Plasmodium falciparum ethanolamine-phosphate cytidylyltransferase (PF3D7_1347700)

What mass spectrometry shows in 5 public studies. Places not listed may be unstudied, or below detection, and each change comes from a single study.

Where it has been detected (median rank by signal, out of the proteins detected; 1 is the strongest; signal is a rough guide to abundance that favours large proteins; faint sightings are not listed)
cultured cells; #260 of 3800 (2 studies, 55 to 460)
asexual blood stage (Plasmodium falciparum with Homo sapiens); #840 of 5900 (1 study)
stage V gametocytes; #560 of 2300 (1 study)
gametocytes; #2000 of 4300 (1 study)
cultured cells (Plasmodium falciparum with Homo sapiens); #1600 of 2500 (1 study)